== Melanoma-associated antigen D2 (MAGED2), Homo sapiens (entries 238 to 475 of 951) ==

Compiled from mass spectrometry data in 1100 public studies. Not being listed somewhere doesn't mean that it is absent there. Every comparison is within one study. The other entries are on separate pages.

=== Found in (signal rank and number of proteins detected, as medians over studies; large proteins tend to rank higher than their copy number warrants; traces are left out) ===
hTERT-BJ-5ta fibroblasts — #880 of 2300 (1 study)
H1688 cells — #850 of 2200 (1 study)
pancreatic duct-like organoids — #1300 of 5200 (2 studies)
Flp-In T-REx 293 cells — #1700 of 8300 (1 study)
liver sinusoidal endothelial cells — #1500 of 6800 (1 study)
nasal epithelium ALI culture (Homo sapiens with Severe acute respiratory syndrome coronavirus 2) — #1200 of 4300 (1 study)
pericytes (Homo sapiens with Human immunodeficiency virus 1 with Severe acute respiratory syndrome coronavirus 2) — #1500 of 6500 (1 study)
OVSAHO cells — #1300 of 5000 (1 study)
Calu-3 cells — #1600 of 7400 (2 studies, 1400 to 1800)
H4 cells — #1300 of 5100 (1 study)
patient-derived tumoroids — #1500 of 6600 (1 study)
proximal tubular epithelial cells — #1500 of 6400 (1 study)
pancreatic tumor — #1700 of 8200 (2 studies, 1300 to 2100)
A2780 cells — #1500 of 6100 (4 studies, 1300 to 2200)
2102Ep cells — #1100 of 3200 (1 study)
trophectoderm stem cells — #1000 of 3000 (1 study)
dental pulp stem cells — #1200 of 4400 (1 study)
A549-ACE2 cells — #1400 of 5700 (3 studies, 340 to 1800)
double-positive cells — #1400 of 5800 (1 study)
NCI-H838 cells — #1100 of 3100 (1 study)
MOLT-4 cells — #1400 of 5600 (2 studies)
Huh1 cells — #1500 of 5900 (2 studies, 1000 to 1900)
H226 cells — #1100 of 3100 (1 study)
dermal lymphatic endothelial cells — #1300 of 4600 (1 study)
induced hepatocytes — #1500 of 5900 (1 study)
midbrain organoids — #1300 of 4400 (2 studies, 870 to 1700)
SNU-C5 cells — #1700 of 8000 (1 study)
dermal fibroblasts — #1500 of 5700 (9 studies, middle half 1200 to 1900)
hepatic progenitor cells — #1100 of 3400 (1 study)
Tig120 fibroblasts — #1200 of 3500 (1 study)
LNCaP cells — #1500 of 6000 (7 studies, 770 to 3400)
cultured breast cell line — #1700 of 6900 (1 study)
22Rv1 cells — #1400 of 5100 (9 studies, middle half 940 to 1600)
OCI-Ly1 cells — #1800 of 7900 (1 study)
induced neurons — #1500 of 5900 (5 studies, 1100 to 2300)
Hep3B2.1-7 cells — #1600 of 6600 (1 study)
mesenchymal stem cells — #1400 of 4800 (4 studies, 740 to 1700)
astrocytes — #1300 of 4000 (3 studies, 1100 to 1500)
NB1 cells — #1800 of 8300 (2 studies, 1500 to 2200)
A549-ACE2 cells (Homo sapiens with Severe acute respiratory syndrome coronavirus 2) — #1500 of 5700 (3 studies, 400 to 1900)
hTERT RPE-1 cells — #1700 of 7100 (3 studies, 910 to 2300)
skin fibroblasts — #1300 of 4300 (8 studies, middle half 1100 to 1900)
Kasumi-1 cells — #1400 of 4500 (3 studies, 760 to 2700)
MCF-7 cells — #1400 of 4600 (30 studies, middle half 940 to 1700)
WPMY-1 cells — #1100 of 3100 (1 study)
granulosa cells — #1300 of 4000 (4 studies, 960 to 1400)
SET-2 cells — #1600 of 5900 (1 study)
HLE-B3 cells — #1400 of 4600 (1 study)
HEK293 cells — #1600 of 6000 (45 studies, middle half 1200 to 2200)
A375 cells — #1600 of 5800 (15 studies, middle half 1300 to 2100)
PC-3 cells — #1600 of 5800 (10 studies, middle half 1400 to 1700)
DKFZ-BT66 cells — #1600 of 5700 (1 study)
OMM2.5 cells — #1200 of 3400 (1 study)
OKF6/TERT1 cells — #1300 of 4100 (1 study)
U937 cells — #1500 of 5400 (6 studies, 780 to 2100)
DKFZ-BT40 cells — #1600 of 5600 (1 study)
limbal epithelial stem cells — #1300 of 4100 (1 study)
brainstem organoids — #1200 of 3000 (1 study)
cardiac organoids — #1500 of 5200 (2 studies, 990 to 2100)
JJN-3 cells — #1900 of 8400 (1 study)
SK-OV-3 cells — #1500 of 4800 (3 studies, 1100 to 1500)
pancreatic β-like cell spheroids — #1000 of 2400 (1 study)
cortical organoids — #1500 of 4900 (4 studies, 400 to 2100)
RPMI-8226 cells — #1700 of 6200 (2 studies, 1200 to 2200)
skeletal muscle myotubes — #1200 of 3400 (2 studies, 1100 to 1400)
HT-29 cells — #1800 of 7500 (5 studies, 1300 to 3700)
NCI-H660 cells — #2100 of 9500 (1 study)
lymphoma cell lines — #2100 of 9100 (1 study)
NCI-H1568 cells — #1800 of 7200 (1 study)
cardiac fibroblasts — #1200 of 3200 (2 studies, 910 to 1500)
foreskin fibroblasts — #1200 of 3000 (3 studies, 910 to 1700)
cultured cancer cells — #2000 of 8300 (1 study)
breast — #1800 of 6600 (2 studies, 640 to 2900)
tumor pericytes — #1600 of 5600 (1 study)
bronchial epithelial cells (Homo sapiens with Severe acute respiratory syndrome coronavirus 2) — #1600 of 5400 (1 study)
umbilical vein endothelial cells — #1400 of 4100 (6 studies, 900 to 1900)
HFF-1 cells — #1500 of 4700 (4 studies, 1200 to 2100)
iPSC-derived astrocytes — #1800 of 6800 (4 studies, 560 to 2900)
peripheral blood mononuclear cells — #1800 of 6300 (3 studies, 690 to 2500)
iPSC-derived midbrain dopaminergic neurons — #1800 of 6800 (2 studies, 1700 to 2000)
melanoma tumor — #1200 of 2700 (1 study)
medulloblastoma — #2000 of 7700 (2 studies, 1600 to 2300)
NCI-H292 cells — #1700 of 6000 (1 study)
T24 cells — #1700 of 5700 (3 studies, 1100 to 1800)
Panc-1 cells — #1800 of 6200 (6 studies, 1500 to 2300)
frontal lobe — #1200 of 3000 (1 study)
pluripotent stem cells — #1700 of 5600 (1 study)
ventricular zone — #1200 of 2600 (1 study)
neurons — #1700 of 5800 (1 study)
HaCaT cells (Homo sapiens with Human alphaherpesvirus 1) — #1700 of 5800 (1 study)
KGN cells — #1500 of 4100 (3 studies, 1400 to 1900)
iPSC-derived microglia — #1900 of 6500 (3 studies, 1100 to 1900)
bronchial epithelial cells — #1700 of 5500 (1 study)
HPNE cells — #1600 of 4900 (1 study)
HFF-1 cells (Homo sapiens with Human betaherpesvirus 5) — #1700 of 5100 (1 study)
OMM2.3 cells — #1300 of 3300 (1 study)
iPSC-derived skeletal muscle cells — #800 of 1200 (1 study)
HEL92.1.7 cells — #1800 of 5800 (1 study)
MDA-MB-231-LM2 cells — #1800 of 5600 (1 study)
A549 cells (Homo sapiens with Severe acute respiratory syndrome coronavirus 2) — #1500 of 4100 (4 studies, 1200 to 1700)
RMG-1 cells — #1200 of 2500 (1 study)
liver metastasis — #2000 of 7000 (1 study)
LP-1 cells — #2100 of 8100 (1 study)
HUVEC-CS cells — #1800 of 5900 (1 study)
SK-BR-3 cells — #1800 of 5700 (2 studies, 1600 to 2000)
urothelial tumor cells — #1500 of 3700 (1 study)
bronchial epithelial cells (Homo sapiens with Severe acute respiratory syndrome-related coronavirus) — #1800 of 5400 (1 study)
WI-38 cells — #1200 of 2500 (1 study)
LN-18 cells — #1100 of 2300 (1 study)
HaCaT cells — #2200 of 8400 (3 studies, 1700 to 2700)
Caco-2 cells — #1700 of 4900 (6 studies, 820 to 2000)
1321N1 cells — #2500 of 11000 (1 study)
ovarian tumor — #2100 of 7300 (3 studies, 1500 to 2600)
placenta barrier model — #2100 of 7000 (1 study)
HepAD38 cells — #1600 of 4400 (1 study)
SUM159PT cells — #1800 of 5600 (5 studies, 980 to 2800)
myotubes — #1200 of 2500 (3 studies, 900 to 2500)
CHLA-266 cells — #1300 of 2700 (1 study)
A549 cells (Homo sapiens with Human adenovirus C serotype 5) — #1900 of 5600 (1 study)
GP2d cells — #2000 of 6200 (1 study)
hepatic stellate cells — #2000 of 6400 (1 study)
HFF-1 cells (Homo sapiens with Monkeypox virus) — #1400 of 3000 (1 study)
U-87 MG cells — #1800 of 5200 (4 studies, 1500 to 2700)
RKO cells — #1900 of 5600 (8 studies, middle half 1500 to 2100)
HFE145 cells — #1200 of 2400 (1 study)
Huh7 xenograft tumor (Homo sapiens with Mus musculus) — #1700 of 4400 (1 study)
OCI-AML2 cells — #2000 of 6100 (1 study)
SD-1 cells — #1900 of 5700 (1 study)
NCI-H23 cells — #2000 of 6100 (2 studies, 1700 to 2200)
A549-ACE2 cells (Homo sapiens with Severe acute respiratory syndrome-related coronavirus) — #1900 of 5700 (1 study)
OPM-2 cells — #2300 of 8100 (1 study)
Huh7 cells — #2200 of 7300 (10 studies, middle half 1600 to 2500)
COR-L24 cells — #2400 of 8500 (1 study)
podocytes — #1300 of 2700 (2 studies, 1100 to 1600)
synovial fibroblasts — #1600 of 4100 (2 studies, 1300 to 2000)
HFE cells — #1100 of 1700 (1 study)
JHOC-5 cells — #2200 of 6900 (2 studies, 2000 to 2300)
KM12L4a cells — #2000 of 5600 (1 study)
D283 Med cells — #2600 of 9600 (1 study)
SW480 and SW620 cells — #1600 of 3700 (1 study)
coronary artery endothelial cells — #1800 of 4800 (2 studies, 1100 to 2500)
HCC1937 cells — #1700 of 4100 (1 study)
BE(2)-C cells — #1900 of 5400 (2 studies, 1500 to 2400)
Jurkat cells — #2200 of 6700 (12 studies, middle half 1700 to 2400)
BT40 cells — #1800 of 4600 (1 study)
sperm — #2200 of 6800 (2 studies, 1500 to 2900)
bone marrow mesenchymal progenitor cells — #1600 of 3500 (1 study)
WM-266-4 cells — #1300 of 2500 (1 study)
NB4 cells — #2100 of 6000 (1 study)
JeKo-1 cells — #2000 of 5500 (1 study)
choroid plexus organoids — #2100 of 6300 (1 study)
urothelial tumoroids — #1700 of 3800 (1 study)
right atrium — #2000 of 5200 (2 studies, 1200 to 2700)
Patu-T cells — #1400 of 2800 (1 study)
SK-N-BE(2)-C cells — #1900 of 4700 (1 study)
bladder cancer cell lines — #1900 of 4900 (1 study)
H1975 cells — #1500 of 3000 (1 study)
B cells — #1900 of 4900 (2 studies)
UPMM3 cells — #1600 of 3200 (1 study)
RS4;11 cells — #2100 of 5800 (1 study)
A1847 cells — #1800 of 4400 (1 study)
paraganglioma — #1600 of 3500 (1 study)
meibomian gland carcinoma cells — #1700 of 3800 (1 study)
HD-MB03 cells — #1800 of 4300 (2 studies, 1700 to 2000)
hepatocyte-like cells — #1600 of 3300 (1 study)
OCI cells — #1500 of 2900 (1 study)
MM.1S cells — #2100 of 5900 (7 studies, 1100 to 3100)
HepG2 cells — #2200 of 6200 (19 studies, middle half 1700 to 3100)
kidney cortex — #2200 of 6200 (1 study)
lung — #2200 of 5800 (5 studies, 1000 to 3000)
low-grade serous ovarian carcinoma cell lines — #2100 of 5500 (1 study)
K562 cells — #2200 of 6200 (20 studies, middle half 1800 to 2900)
bronchoalveolar lavage fluid — #1300 of 2000 (1 study)
liver spheroids — #2200 of 5900 (1 study)
KURAMOCHI cells — #2000 of 5100 (1 study)
prefrontal cortex — #2600 of 8500 (1 study)
microglia — #2400 of 7200 (1 study)
pancreatic islets — #2000 of 4700 (3 studies, 1900 to 2400)
T cells — #2000 of 4800 (4 studies, 1300 to 3000)
IMR-90 cells — #2500 of 7500 (1 study)
THP-1 cells — #2200 of 6100 (10 studies, middle half 1600 to 3000)
low-grade serous ovarian cancer cells — #1700 of 3400 (1 study)
BEAS-2B cells — #2100 of 5200 (2 studies, 1800 to 2400)
AsPC-1 cells — #2400 of 6700 (1 study)
SGBS preadipocytes — #1500 of 2600 (1 study)
UT-7 cells — #2200 of 5900 (1 study)
differentiated neurons — #1700 of 3200 (1 study)
ES-2 cells — #2000 of 4800 (1 study)
LS1034 cells — #2600 of 7900 (1 study)
NCI-H1650 cells — #1700 of 3300 (1 study)
induced regulatory T cells — #1700 of 3500 (1 study)
BJ fibroblasts — #1500 of 2500 (1 study)
CD34+ hematopoietic stem/progenitor cells — #2500 of 7000 (1 study)
CD8+ T cells — #1600 of 2900 (1 study)
SEM cells — #2700 of 8100 (1 study)
SeAx cells — #1800 of 3500 (1 study)
OCI-AML3 cells — #2000 of 4500 (2 studies, 1500 to 2500)
H460 cells — #2400 of 6500 (1 study)
colorectal adenoma — #2400 of 6300 (2 studies, 2200 to 2500)
pancreatic stroma — #2200 of 5300 (1 study)
SK-N-BE(2) cells — #2400 of 6600 (2 studies, 2400 to 2500)
prostate cancer organoids — #2500 of 7100 (1 study)
HCT116 cells — #2300 of 5800 (23 studies, middle half 1900 to 2700)
kidney tubulointerstitium — #2500 of 6800 (1 study)
PL-21 cells — #2300 of 5700 (1 study)
MelJuSo cells — #2500 of 6700 (1 study)
glioblastoma stem cells — #1800 of 3400 (1 study)
HL-60 cells — #2300 of 5700 (3 studies, 2200 to 2300)
ML-2 cells — #2300 of 5800 (1 study)
PSN1 cells — #2900 of 8900 (1 study)
SCC13 cells — #2000 of 4400 (1 study)
keratinocytes — #2000 of 4000 (5 studies, 1900 to 2500)
skin tumor — #2500 of 6500 (1 study)
SIG-M5 cells — #2400 of 5800 (1 study)
RERF-LC-KJ cells — #1800 of 3300 (1 study)
PC-3 and PC-3M cells — #1600 of 2600 (1 study)
occipital artery — #2000 of 4200 (1 study)
OVCAR-3 cells — #2900 of 8700 (2 studies, 2500 to 3400)
esophagus — #2400 of 5800 (3 studies, 280 to 3100)
gastric cancer cell lines — #2700 of 7500 (1 study)
olfactory neuroepithelial cells — #1700 of 2900 (1 study)
RH36 cells — #2100 of 4300 (1 study)
colon organoids — #2700 of 7500 (1 study)
MEG-01 cells — #2700 of 7300 (2 studies, 1600 to 3800)
A375R cells — #2400 of 5600 (1 study)
RC-K8 cells — #2800 of 7800 (1 study)
heart — #1900 of 3500 (2 studies, 1500 to 2200)
DLD-1 cells — #2400 of 5600 (6 studies, 1600 to 3300)
HT-1080 cells — #2300 of 5000 (5 studies, 940 to 2600)
HEK293 Flp-In cells — #2900 of 8400 (1 study)
HMC3 cells — #2900 of 8100 (2 studies, 1800 to 3900)
N/TERT keratinocytes — #2200 of 4700 (1 study)
PLB-985 cells — #2500 of 5900 (1 study)
honeycomb cyst airway — #1900 of 3500 (1 study)
OVCAR-8 cells — #2500 of 6000 (1 study)
Purkinje cells — #1900 of 3400 (1 study)
heart left ventricle — #2400 of 5500 (3 studies, 1900 to 3800)
SK-N-BE(2) cells (Homo sapiens with Human alphaherpesvirus 3) — #2400 of 5600 (1 study)